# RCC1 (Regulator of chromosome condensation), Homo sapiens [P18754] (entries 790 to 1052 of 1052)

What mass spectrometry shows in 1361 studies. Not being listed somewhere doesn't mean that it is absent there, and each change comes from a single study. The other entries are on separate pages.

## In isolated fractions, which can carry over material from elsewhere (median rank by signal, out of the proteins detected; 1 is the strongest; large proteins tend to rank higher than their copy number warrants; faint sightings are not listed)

- foreskin fibroblasts, nucleus — #270 of 4500 (1 study)
- coronary artery endothelial cells, nucleus — #140 of 1200 (1 study)
- U2OS cells, nucleus — #220 of 2300 (2 studies, 210 to 230)
- 1411H cells, culture medium — #150 of 990 (1 study)
- HD-MB03 cells, nucleus — #230 of 2200 (1 study)
- REH cells, nucleus — #180 of 1400 (1 study)
- RPE1 cells, chromatin — #340 of 4600 (1 study)
- HEK293T cells, polyG inclusions — #120 of 520 (1 study)
- iPSC-derived cardiac fibroblast matrix, decellularized extracellular matrix — #410 of 5700 (1 study)
- MIA PaCa-2 cells, soluble fraction — #250 of 2000 (1 study)
- fibroblasts, nucleus (Homo sapiens with Murine respirovirus) — #470 of 6600 (1 study)
- pancreatic cancer cell lines, cell surface — #360 of 3600 (1 study)
- fibroblasts, nucleus — #510 of 6600 (1 study)
- MCF7 cells, nucleus — #200 of 980 (1 study)
- breast cancer bone metastatic cells, Dact1 condensates — #210 of 1100 (1 study)
- naive pluripotent stem cells, chromatin — #490 of 5600 (1 study)
- HEK293F cells, cytoplasm — #500 of 5700 (1 study)
- K562 cells, NP-40-soluble fraction — #520 of 5400 (1 study)
- SK-BR-3 cells, membranes — #360 of 2500 (1 study)
- Huh7 cells, nucleus — #490 of 4200 (1 study)
- HCT116 cells, culture medium — #370 of 2500 (1 study)
- A549 cells, nucleus — #300 of 1500 (1 study)
- HEK293T cells, microsomes — #620 of 6400 (1 study)
- KG-1a cells, SMA-resistant membranes — #410 of 2700 (1 study)
- 16HBE14o- cells, extracellular vesicles — #230 of 830 (1 study)
- NCCIT cells, membranes — #480 of 3400 (1 study)
- BLaER1 cells, chromatin — #580 of 4800 (1 study)
- 16HBE14o- cells, microvesicles — #520 of 3800 (1 study)
- HEK293 cells, culture medium — #300 of 1300 (1 study)
- MCF7 cells, extracellular vesicles — #460 of 2600 (1 study)
- LoVo cells, extracellular vesicles — #400 of 2000 (1 study)
- engineered vascular tissue, ECM-enriched extract (guanidine) — #800 of 7800 (1 study)
- PNT2 cells, membranes — #500 of 3000 (1 study)
- brain microvascular endothelial cells, extracellular vesicles — #490 of 2900 (1 study)
- HAP1 cells, mitochondria — #480 of 2700 (1 study)
- HEK293 cells, exported nanoparticle-condensate complexes — #470 of 2500 (1 study)
- Jurkat cells, SMA-resistant membranes — #390 of 1500 (1 study)
- MHCCLM3 cells, extracellular vesicles — #390 of 1500 (1 study)
- MIHA cells, extracellular vesicles — #430 of 1800 (1 study)
- T128 cells, cell surface — #540 of 2800 (1 study)
- MHCC97L cells, extracellular vesicles — #400 of 1500 (1 study)
- HEK293 cells, soluble fraction — #700 of 4300 (1 study)
- NCI-H358 tumoroids, extracellular matrix extract — #550 of 2500 (1 study)
- HEK293F cells, cytosol — #600 of 2900 (1 study)
- Jurkat cells, extracellular vesicles — #450 of 1600 (1 study)
- HEK293T cells, extracellular vesicles — #540 of 2100 (2 studies, 520 to 550)
- COLO 205 cells, extracellular vesicles — #540 of 2100 (1 study)
- lung cancer cell lines, culture medium — #750 of 4100 (1 study)
- NGP cells, plasma membrane — #900 of 5500 (1 study)
- HCT116 cells, cytoplasm — #700 of 3200 (1 study)
- HEK293 cells, chromatin — #850 of 4500 (1 study)
- AC16 cells, extracellular vesicles — #580 of 2000 (1 study)
- pancreatic cancer cell lines, culture medium — #830 of 4100 (1 study)
- Expi293F cells, extracellular vesicles — #690 of 2900 (1 study)
- HCT116 cells, mitochondria — #680 of 2700 (1 study)
- colorectal cancer cell lines, culture medium — #830 of 4100 (1 study)
- COLO 205 cells, culture medium — #620 of 2200 (1 study)
- RKO cells, culture medium — #630 of 2200 (1 study)
- LoVo cells, culture medium — #620 of 2100 (1 study)
- MDS-L cells, nucleus — #670 of 2400 (1 study)
- HEK293 cells, mitochondria — #1100 of 6900 (3 studies, 920 to 1400)
- IMR-90 cells, insoluble fraction — #1200 of 7300 (1 study)
- HEK293T cells, FUS droplets — #680 of 2400 (1 study)
- MDA-MB-231 cells, culture medium — #730 of 2700 (1 study)
- virions (Zaire ebolavirus with Homo sapiens) — #810 of 3300 (1 study)
- KM12L4a cells, culture medium — #760 of 2700 (1 study)
- MIA PaCa-2 cells, culture medium — #730 of 2500 (1 study)
- kidney organoids, extracellular matrix — #870 of 3500 (1 study)
- HCT116 cells, membranes — #860 of 3100 (2 studies, 680 to 1000)
- 16HBE14o- cells, microvesicles (Homo sapiens with Mycobacteroides abscessus) — #1100 of 4500 (1 study)
- iPSC-derived cortical neurons, insoluble fraction — #960 of 3200 (1 study)
- cancer-associated fibroblasts, culture medium — #1100 of 4100 (1 study)
- engineered vascular tissue, soluble extract — #1700 of 8100 (1 study)
- LNCaP cells, extracellular vesicles — #1100 of 3800 (1 study)
- LS1034 cells, culture medium — #1600 of 5700 (1 study)
- foreskin fibroblasts, cytoplasm — #1700 of 5900 (1 study)

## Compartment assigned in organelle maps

- nucleus — NCI-H1568 cells, NCI-H1975 cells, NCI-H2009 cells, liver, HEK293 cells, SGBS adipocytes, SGBS preadipocytes, HCT116 cells
- chromatin — U2OS cells, THP-1 cells, CFBE41o- cells, A549 cells
- nucleus, including speckles — HCC827 cells, MCF7 cells, NCI-H322 cells, U251 cells

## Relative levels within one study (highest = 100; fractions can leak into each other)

- HCC70 cells 100, HCC1569 cells 88, HCC1954 cells 85, SK-BR-3 cells 73, down to HCC1187 cells 56
- RKO cells 100, HT-29 cells 83, induced pluripotent stem cells 50
- HEL92.1.7 cells 100, PLB-985 cells 80, UT-7 cells 70, Kasumi-1 cells 69, down to SET-2 cells 18
- A375 cells 100, RPMI-7951 cells 79, G-361 cells 61, SK-MEL-3 cells 50, down to SK-MEL-1 cells 46
- KYSE-270 cells 100, SU.86.86 cells 61, TT cells 17, COR-L24 cells 9
- 2102Ep cells 100, embryonic stem cells 72, foreskin fibroblasts 29
- SK-BR-3 cells membranes 100, PNT2 cells membranes 77, Caco-2 cells membranes 4
- fractions of trophectoderm stem cells: nanovesicles 100, whole 80
- HEK293T cells 100, CAL-33 cells 76, Jurkat cells 55, SK-N-AS cells 40
- stromal vascular fraction 100, white adipose tissue 42, adipocytes 26
- HEK293T cells 100, HCT116 cells 95, U2OS cells 79, RPE1 cells 45
- HuH-1 cells 100, HuH-6 cells 85, Huh7 cells 64, HLF cells 61, down to SNU-182 cells 30
- Panc 10.05 cells 100, HPAC cells 97, SW1990 cells 97, MIA PaCa-2 cells 62, down to PANC-1 cells 39
- HuH-1 cells 100, Huh-6 cells 85, Huh7 cells 64, HLF cells 60, down to SNU-182 cells 30
- GIN28 cells 100, GIN8 cells 62, astrocytes 35, GIN31 cells 25
- astrocytes membranes 100, GIN8 cells membranes 28, GIN31 cells membranes 24, GIN28 cells membranes 23
- PANC-1 cells 100, PANC-1 and stellate cell co-culture 86, pancreatic stellate cells 21
- OVSAHO cells 100, KURAMOCHI cells 86, IGROV1 cells 80, JHOC-5 cells 69, down to NIH:OVCAR-3 cells 49
- gastric tumor tissue 100, gastric tumor tissue immune cells 30, gastric tumor stroma 16
- fractions of neural stem cells: nucleus 100, whole 30, cytosol 23
- MOLM-16 cells 100, K562 cells 61, NOMO-1 cells 30
- fractions of HEK293T cells: whole 100, microsomes 82, REEP5-positive ER membrane vesicles 36
- fractions of HEK293T cells: whole 100, microsomes 73, SEC61b-positive ER membrane vesicles 49
- fractions of MDA-MB-231 cells: small extracellular vesicles 100, blebbisomes 25, motile vesicles 11, large extracellular vesicles 10

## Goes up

- surgically resected breast tissue from patients with triple-negative breast cancer | triple-negative breast tumor vs matched adjacent non-tumor tissue | 2.2x (n=9)
- colorectal adenocarcinoma tissue of colorectal cancer patients vs colonic mucosa of colorectal cancer patients | colorectal adenocarcinoma vs matched benign colonic mucosa | 1.6x (n=15)
- laser-microdissected epithelial cells from human fallopian tube lesions and high-grade serous carcinoma | invasive carcinoma vs FOXJ1-negative epithelium | 1.7x (n=6)
- crude chromatin fraction of human HEK293 cells | heat shock vs control | 1.7x (n=3)
- human HMC3 microglial cells | narciclasine (24 h) vs DMSO | 2x (n=3)
- human HMC3 microglial cells | Torin2 (24 h) vs DMSO | 1.6x (n=3)
- human imBMEP-A immortalized bone marrow erythroid progenitor cells | day 7 vs day 0 of differentiation | 1.5x (n=8)
- human induced pluripotent stem cells 201B7 vs human dermal fibroblasts HDF1388 in culture | iPSC 201B7 vs parental dermal fibroblasts | 2.7x (n=3)
- laser-microdissected inner epidermis (excluding stratum corneum) of human skin biopsies | lesional psoriasis skin vs healthy control skin | 1.6x (n=8)
- small extracellular vesicles from the supernatant of human iPSC-derived astrocytes | JC polyomavirus infection (day 21) vs mock infection | quantified only in JCPyV D21 (n=4)
- small extracellular vesicles from the supernatant of human iPSC-derived astrocytes | JC polyomavirus infection (day 28) vs mock infection | quantified only in JCPyV D28 (n=4)
- human Ff-I01 iPSCs differentiated into hepatocyte-like cells in 2D culture | day 7 of differentiation vs day 0 iPSCs | 1.8x (n=3)
- human Ff-I01 iPSCs differentiated into hepatocyte-like cells in 2D culture | day 9 of differentiation vs day 0 iPSCs | 1.3x (n=3)
- human Ff-I01 iPSCs differentiated into hepatocyte-like cells in 2D culture | day 11 of differentiation vs day 0 iPSCs | 1.4x (n=3)
- human Ff-I01 iPSCs differentiated into hepatocyte-like cells in 2D culture | day 13 of differentiation vs day 0 iPSCs | 1.3x (n=3); this study has 2 more such comparisons
- human Jurkat T cells | activation for 6 h vs unstimulated | 1.5x (n=3)
- immune cell-depleted cell pellets (tumor, hepatocyte and stromal cells) from liver tissue of patients with hepatocellular carcinoma | hepatocellular carcinoma tumor vs adjacent non-tumorous liver | 1.8x (n=29)
- RIPA-soluble protein fraction of human liver tissue | severe alcohol-related hepatitis vs healthy liver | 1.6x (n=11)
- human MNT-1 melanoma cells | NPC1 knockout vs wild type | 6x (n=3)
- extracellular vesicles secreted by human MOLM-14 acute myeloid leukemia cells | 100 nM crenolanib vs DMSO control | 1.3x (n=3)
- formalin-fixed paraffin-embedded pancreas tissue from people | pancreatoblastoma vs normal | 1.9x (n=9)
- formalin-fixed paraffin-embedded pancreas tissue from people | pancreatic ductal adenocarcinoma vs normal | 1.7x (n=9)
- human PaTu-8988T pancreatic cancer cells | 5 uM brequinar (24 h) vs DMSO | 1.3x (n=3)
- patient-derived SU-DIPGXIII diffuse midline glioma cells | FB23-2 (8 µM, 24 h) vs DMSO | 2x (n=3)
- chromatin fraction of human U2OS cells | H2O2 (60 min) vs untreated | 1.6x (n=4)
- tissue-engineered human veins | reconditioning with whole blood vs decellularized | 1.4x (n=15)

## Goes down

- human 22Rv1 prostate cancer cells vs human RWPE-1 benign prostate epithelial cells | 22Rv1 prostate cancer cells vs benign RWPE-1 cells, both in MEM | 1.7x (n=3)
- human A549 cells with doxycycline-induced expression of a V5-tagged protein | interferon alpha (500 U/mL, 16 h) vs untreated, in eGFP-expressing cells | 2x (n=3)
- human ASC/TERT1 adipose-derived mesenchymal stem cells carrying an empty vector | osteogenic induction for 14 days vs growth medium (day 0), mock control cells | 1.9x (n=3)
- human ASC/TERT1 adipose-derived mesenchymal stem cells carrying a control shRNA vector | osteogenic induction for 14 days vs growth medium (day 0), control shRNA cells | 1.6x (n=3)
- primary chronic lymphocytic leukemia B cells from peripheral blood of patients, cultured ex vivo | 96 h after BCR stimulation vs before stimulation | 1.6x (n=6)
- cortical neurons differentiated from human induced pluripotent stem cells vs neural progenitor cells differentiated from human induced pluripotent stem cells | neurons vs neural progenitor cells | 1.7x (n=6)
- 10-week cortical organoids differentiated from human induced pluripotent stem cells vs human induced pluripotent stem cells (UCLiOO017-A-1 line) | cortical organoids (IDMA medium) vs undifferentiated iPSCs | 2.6x (n=3)
- 10-week cortical organoids differentiated from human induced pluripotent stem cells vs human induced pluripotent stem cells (UCLiOO017-A-1 line) | cortical organoids (BrainPhys medium) vs undifferentiated iPSCs | 3.3x (n=3)
- human neocortex-derived neuroepithelial stem cell cultures | 60 days of differentiation vs undifferentiated stem cells | 1.6x (n=3)
- human neocortex-derived neuroepithelial stem cell cultures | 90 days of differentiation vs undifferentiated stem cells | 2.1x (n=3)
- human neocortex-derived neuroepithelial stem cell cultures | 120 days of differentiation vs undifferentiated stem cells | 3x (n=2)
- conditioned medium of human DiFi colorectal cancer cells | 3D bioreactor vs 2D plate culture, exomeres | quantified only in Exomere 2D (n=3)
- human EW-7 Ewing sarcoma cells with doxycycline-inducible EWSR1-FLI1 shRNA | doxycycline-induced EWSR1-FLI1 knockdown vs untreated | 1.6x (n=3)
- urea-soluble insoluble fraction of human HEK293 cells transfected with huntingtin exon 1 constructs | Httex1 72Q vs Httex1 16Q | 1.9x (n=3)
- urea-soluble insoluble fraction of human HEK293 cells transfected with huntingtin exon 1 constructs | Httex1 72Q-GFP vs GFP alone | 1.7x (n=3)
- mitoplasts from human HEK293 cells | ATPAF1, ATPAF2 and FMC1 triple knockout vs wild type | 1.8x (n=2)
- lysosomes purified from human HEK293T cells | LYSET knockout vs wild type | 2.3x (n=3)
- human induced pluripotent stem cells undergoing hepatogenic differentiation | day 12 of hepatogenic differentiation vs day 0 undifferentiated | 2x (n=4)
- human induced pluripotent stem cells undergoing hepatogenic differentiation | day 12 of HC3X differentiation vs day 0 undifferentiated | 2.3x (n=4)
- human induced pluripotent stem cells undergoing hepatogenic differentiation | day 20 of HC3X differentiation vs day 0 undifferentiated | 1.7x (n=4)
- human HT-1080 fibrosarcoma cells | miR-940 overexpression vs control pre-miR transfection | 2x (n=4)
- human hTERT RPE-1 retinal pigment epithelial cells | ionizing radiation-induced senescence vs proliferating cells | 2.2x (n=4)
- NP-40-insoluble fraction of human IMR90 lung fibroblasts | replicative senescent vs proliferative | 1.6x (n=4)
- NP-40-soluble fraction of human IMR90 lung fibroblasts | replicative senescent vs proliferative, both ATP-supplemented | 1.6x (n=4)
- human hiPSC-derived Ngn2-induced neurons vs human hiPSCs | Ngn2-induced neurons (18 days) vs hiPSCs | 2.3x (n=2)
- H9 human embryonic stem cells differentiating into induced neurons by NGN2 induction | day 1 vs day 0 of neuronal differentiation | 1.5x (n=2)
- H9 human embryonic stem cells differentiating into induced neurons by NGN2 induction | day 2 vs day 0 of neuronal differentiation | 2.2x (n=2)
- H9 human embryonic stem cells differentiating into induced neurons by NGN2 induction | day 4 vs day 0 of neuronal differentiation | 2.8x (n=2)
- H9 human embryonic stem cells differentiating into induced neurons by NGN2 induction | day 6 vs day 0 of neuronal differentiation | 2.9x (n=2); this study has 3 more such comparisons
- human iPSC-derived NGN2-induced glial-free excitatory neurons (igNeurons) differentiated from iPSCs | 9 days of differentiation vs undifferentiated iPSCs | 3.7x (n=3)
- human iPSC-derived cells carrying doxycycline-inducible NGN2, cultured feeder-free | day 7 of neuronal induction vs undifferentiated iPSCs | 2.7x (n=3)
- human iPSC-derived cells carrying doxycycline-inducible NGN2, cultured feeder-free | day 14 of neuronal induction vs undifferentiated iPSCs | 2.8x (n=3)
- human iPSC-derived cardiomyocytes | day 60 vs day 5 of maturation, wild type | 3.7x (n=3)
- human iPSC-derived cardiomyocytes | day 60 vs day 5 of maturation, cTnC D65A mutant | 2.2x (n=3)
- human iPSC-derived endothelial cells vs human induced pluripotent stem cells | iPSC-derived endothelial cells (day 21) vs undifferentiated iPSCs | 2.8x (n=3)
- human induced pluripotent stem cells differentiated into keratinocytes in culture | passage 0 vs day 17 of differentiation | 1.7x (n=5)
- human KOLF2.1J iPSCs differentiated into neurons in culture | day 7 of neuronal differentiation vs undifferentiated iPSCs | 1.8x (n=5)
- human KOLF2.1J iPSCs differentiated into neurons in culture | day 10 of neuronal differentiation vs undifferentiated iPSCs | 2.5x (n=5)
- human KOLF2.1J iPSCs differentiated into neurons in culture | day 14 of neuronal differentiation vs undifferentiated iPSCs | 3x (n=5)
- human KOLF2.1J iPSCs differentiated into neurons in culture | day 21 of neuronal differentiation vs undifferentiated iPSCs | 3.1x (n=5)
- human KOLF2.1J iPSCs differentiated into neurons in culture | day 28 of neuronal differentiation vs undifferentiated iPSCs | 3.1x (n=5)
- human JMSU1 bladder cancer cells | erdafitinib-resistant vs parental | 1.5x (n=3)
- NP-40-soluble proteins of human K562 cells | heat shock (0 h recovery) vs mock shock | 1.6x (n=3)
- NP-40-soluble proteins of human K562 cells | heat shock (1 h recovery) vs mock shock | 1.5x (n=3)
- NP-40-soluble proteins of human K562 cells | heat shock (2 h recovery) vs mock shock | 1.5x (n=3)
- NP-40-soluble proteins of human K562 cells | heat shock (3 h recovery) vs mock shock | 1.4x (n=3)
- lysosomes isolated by Lyso-IP from human K562 CRISPRi cells (total lysosomal extract) | MYLIP knockdown vs non-targeting control | 1.5x (n=3)
- lysosomes isolated by Lyso-IP from human K562 CRISPRi cells (total lysosomal extract) | ATP6V1E1 knockdown vs non-targeting control | 2.2x (n=3)
- human LNCaP prostate cancer cells grown as 3D organoids in matrix | apalutamide-resistant vs parental | 1.6x (n=4)
- human LUHMES cells differentiated towards neurons in culture | day 15 of differentiation vs day 0, wild type | 3.1x (n=3)
- primary non-small cell lung tumours from patients | squamous cell carcinoma vs adenocarcinoma | 1.7x (n=24)
- monocyte-derived myeloid cells from healthy human blood donors vs monocytes from healthy human blood donors | M1 macrophages vs monocytes | 2x (n=3)
- monocyte-derived myeloid cells from healthy human blood donors vs monocytes from healthy human blood donors | M2 macrophages vs monocytes | 1.8x (n=3)
- human MCF10A cells | TGF-β1 (10 days) vs untreated | 1.4x (n=2)
- human MDA-MB-231 breast cancer cells | palbociclib (7 days) vs DMSO, in serum-containing medium | 1.5x (n=2)
- human MDA-MB-435 cells | CPYPP (10 µM, 24 h) vs untreated | 1.6x (n=2)
- human MO3.13 oligodendroglial cell line | PMA (96 h) vs untreated | 1.8x (n=3)
- human PC3 prostate cancer cells vs human RWPE-1 benign prostate epithelial cells | PC3 prostate cancer cells vs benign RWPE-1 cells, both in MEM | 1.7x (n=3)
- human ReNcell neural stem cells differentiated into neurons | day 8 vs day 0 of neuronal induction, 2D culture | 1.7x (n=2)
- human ReNcell neural stem cells differentiated into neurons | day 18 vs day 0 of neuronal induction, 2D culture | 2x (n=2)
- human ReNcell neural stem cells differentiated into neurons | day 18 vs day 0 of neuronal induction, 3D culture | 1.6x (n=2)
- human SH-SY5Y neuroblastoma cells | retinoic acid then retinoic acid plus TPA in 3% FBS for 6 days vs undifferentiated | 1.6x (n=3)
- culture supernatant of human THP-1 cells | TNF plus cycloheximide (24 h) vs before treatment | 3x (n=4)

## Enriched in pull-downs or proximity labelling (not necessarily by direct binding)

- streptavidin pull-downs from human cultured cells expressing BirA*-Flag fusions | PHB2-BirA*-Flag pull-down vs BirA*-Flag alone | 3.6x (n=3)
- streptavidin pull-downs of BioID-labelled proteins from human Flp-In T-REx 293 cells | RPAP3 BioID vs EGFP BioID, starvation | 2.2x (n=3)
- lncRNA RAP-MS pull-downs from human foreskin fibroblasts lytically infected with HCMV Toledo | RNA4.9 sense probe vs antisense probe | quantified only in RNA4.9 sense (n=2)
- anti-GFP pull-downs from human HCT116 cells | UTP4-GFP pull-down vs control | 2.9x (n=3)
- anti-GFP pull-downs from human HCT116 cells | TSR1-GFP pull-down vs untagged control | 2.7x (n=3)
- GFP-trap pull-downs from human HCT116 cells | GTPBP4-GFP pull-down vs untagged control | 3.1x (n=3)
- nascent DNA iPOND pull-downs from human HCT116 cells | EdU-biotin nascent DNA pull-down vs no biotin-azide control | quantified only in untreated (n=3)
- streptavidin pull-downs of biotinylated proteins from human HEK293T cells | N-terminal BirA-PAX3-FOXO1 proximity labelling vs BirA alone | 2.5x (n=4)
- streptavidin pull-downs of biotinylated proteins from human HEK293T cells | C-terminal BirA-PAX3-FOXO1 proximity labelling vs BirA alone | 4x (n=4)
- anti-FLAG pull-downs from human HEK293T cells | FLAG-Nup50 (aa 1-120) pull-down vs empty vector | 640x (n=3)
- anti-GFP pull-downs from human HEK293T cells transiently expressing GFP-fusion proteins | GFP-TRIB2 pull-down vs GFP alone | 2.9x (n=3)
- streptavidin-bead pull-downs from human HEK293T cell lysate | nucleosome pull-down vs empty beads | 35x (n=3)
- streptavidin-bead pull-downs from human HEK293T cell lysate | chromatosome (unmodified H1.2) pull-down vs empty beads | 29x (n=3)
- anti-Flag BAR pull-downs from human MCF7-Tet-Off cells with inducible ERα-Flag | ERα-Flag BAR without doxycycline vs with doxycycline (ERα-Flag silenced) | 3x (n=3)
- BAR pull-downs from human MCF7 cells | ERα BAR vs no-primary-antibody control | 8.3x (n=3)
- RIME pull-downs from human MCF-7 cells | ERα pull-down vs IgG, both dTRIM24-treated | 2.4x (n=4)
- RIME pull-downs from human MCF7 cells | anti-ER pull-down vs rabbit IgG, both DMSO-treated | 4.2x (n=4)
- affinity purifications from human OVCAR5 cells | PPP4R3A-Venus vs Venus alone, V5 control cells, untreated | 2.9x (n=3)
- anti-EdU/streptavidin pull-downs of repaired chromatin from hTert-immortalised human skin fibroblasts | UVC-irradiated EdU-labelled vs non-irradiated EdU-labelled | 4.1x (n=3)
- anti-EdU/streptavidin pull-downs of repaired chromatin from hTert-immortalised human skin fibroblasts | UVC-irradiated EdU-labelled vs UVC-irradiated unlabelled | 2.2x (n=3)
- EdU-labelled nascent chromatin captured by iPOC from human U2OS cells | EdU-labelled nascent chromatin capture vs no-EdU control | 6.5x (n=6)

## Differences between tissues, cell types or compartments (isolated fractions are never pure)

- Homo sapiens | embryonal carcinoma cells vs foreskin fibroblasts | 3.6x higher (n=3)
- Homo sapiens A549 cells | late vs early endosomes, infected without amphotericin B | 2.2x higher (n=3)
- Homo sapiens | primary adipocytes vs stromal vascular fraction | 3.5x lower (n=7)
- archival FFPE triple-negative breast cancer tissue, laser-microdissected cellular neighborhoods | immune-enriched vs tumor-enriched cellular neighborhood | 2.2x lower (n=4)
- Homo sapiens | cancer-associated fibroblasts vs cancer cell lines | 2.2x lower (n=3)
- Homo sapiens CD4+ T cells | nucleus vs cytosol, resting cells | 9.1x higher (n=3)
- cortical brain tissue of healthy adult humans | isolated cerebral vessels vs bulk cortical tissue | 2.3x higher (n=4)
- microdissected layers of human developing neocortex | cortical plate vs ventricular zone | 2.1x lower (n=4, technical repeats)
- Homo sapiens cultured cells | nucleus vs cytoplasm in mock-infected cells | 13x higher (n=4)
- Homo sapiens | embryonic stem cells vs foreskin fibroblasts | 2.5x higher (n=3)
- laser-capture microdissected formalin-fixed lung tissue from humans | epithelium overlying fibroblastic foci vs IPF alveoli | 4.4x higher (n=11)
- laser-microdissected epithelial cells from human fallopian tube lesions and high-grade serous carcinoma | FOXJ1-positive vs FOXJ1-negative epithelium | 1.6x lower (n=25)
- Homo sapiens | fibroblasts vs iPSCs | 1.5x lower (n=3)
- Homo sapiens | foreskin fibroblasts vs H9 embryonic stem cells | 1.3x lower (n=3)
- Homo sapiens foreskin fibroblasts | nuclear vs cytoplasmic fraction, mock-infected | 10x higher (n=3)
- Homo sapiens | tumor cell regions vs cancer-associated fibroblast regions | 6.4x higher (n=3)
- Homo sapiens HEK293F cells | nuclear fraction vs cytoplasmic fraction | 2.7x higher (n=4)
- human HEK293T cells expressing cleavable epitope-tagged SEC61b | microsomes vs cell lysate | 1.4x lower (n=3)
- Homo sapiens | HepG2 cells vs PH5CH hepatocytes | 1.5x higher (n=3)
- Homo sapiens | HLE cells vs PH5CH hepatocytes | 1.6x higher (n=3)
- Homo sapiens | HT-29 cells vs iPSCs | 1.7x higher (n=3)
- Homo sapiens | HUVECs vs iPSCs | 2.6x lower (n=3)
- Homo sapiens | hiPS cells vs HEK293 cells, both carrying inducible KRAB-dCas9 | 1.5x lower (n=3)
- Homo sapiens iPSC-derived cortical neurons | neurites vs somata, wild-type ZNF804A | 2.6x lower (n=5)
- Homo sapiens | KURAMOCHI vs NIHOVCAR3 cells | 1.7x higher (n=6)
- sorted cells of the IDH1-mutant astrocytoma-derived line LGG275 after growth factor withdrawal | CD44-negative GLAST-negative oligodendrocyte-like cells vs CD44-positive GLAST-positive astrocyte-like cells | 1.6x higher (n=3)
- extracellular vesicles from human MDA-MB-231 breast cancer cells | MoVes vs small EVs | 8.6x lower (n=3)
- human neural stem cells | nucleus vs whole cell input | 3.3x higher (n=4)
- human neural stem cells | nucleus vs cytosol | 3.7x higher (n=4)
- Homo sapiens | hSYN1::dTomato+ neurons vs SOX2::EGFP+ progenitors at day 40 | 2x lower (n=3)
- Homo sapiens | hSYN1::dTomato+ neurons vs SOX2::EGFP+ progenitors at day 60 | 1.4x lower (n=3)
- Homo sapiens | islets vs exocrine tissue, non-pregnant | 2.1x lower (n=6)
- Homo sapiens | stroma vs tumor epithelium | 2.5x lower (n=15)
- Homo sapiens | RKO cells vs iPSCs | 2x higher (n=3)
- Homo sapiens | skull vs pelvis | 1.7x lower (n=15)
- human SW480 colorectal cancer cells | small extracellular vesicles vs cell lysate | quantified only in SW480 lysate (n=3)
- Homo sapiens | visceral vs subcutaneous adipose tissue | 1.6x lower (n=32)
- Homo sapiens | whole adipose tissue vs stromal vascular fraction | 2x lower (n=7)

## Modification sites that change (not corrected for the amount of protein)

- S11 phosphorylation (P18754): human 59M ovarian cancer cells | CT45 siRNA vs control siRNA, untreated | 1.7x lower (n=4)
- S11 phosphorylation (P18754): FACS-sorted erythroid cells from in vitro differentiation of human CD34+ hematopoietic stem and progenitor cells | orthochromatic stage vs polychromatophilic stage | 2.2x higher (n=4)
- S11 phosphorylation (P18754): human NCI-H358 lung cancer cells | MRTX1257 (24 h) vs DMSO | 1.3x higher (n=4)
- S11 phosphorylation (P18754): human MIA PaCa-2 pancreatic cancer cells | P3H1 siRNA vs control siRNA | 4.3x higher (n=3)
- S11 phosphorylation (P18754): human retinal pigment epithelial cells | okadaic acid vs untreated | 1.4x lower (n=3)
- S11 phosphorylation (P18754): human RPE1 epithelial cells | DYRK1B-SFB overexpression (doxycycline, 36 h) vs DYRK1B control line | 1.4x higher (n=2)
- S11 phosphorylation (P18754): human RPE-1 retinal pigment epithelial cells | DYRK1A(WT)-SFB overexpression vs parental | 1.4x higher (n=4)
- S11 phosphorylation (P18754): human RPE-1 retinal pigment epithelial cells | kinase-dead DYRK1A(K188R)-SFB vs wild-type DYRK1A-SFB overexpression | 1.6x lower (n=4)
- S11 phosphorylation (P18754): differentiated human SGBS adipocytes at day 12 vs human SGBS preadipocytes | differentiated adipocytes (solvent) vs preadipocytes | 2.3x higher (n=4)
- S11 phosphorylation (P18754): human SW837 colorectal cancer cells | MRTX1257 (72 h) vs DMSO | 1.4x higher (n=4)
- S336 phosphorylation (P18754): human ML-1 cells | 10% serum (10 min) vs untreated | 3.4x lower (n=4)
- T103 phosphorylation (P18754): human SU-DHL-4 cells | additional 10% serum (10 min) vs untreated | 14x higher (n=4)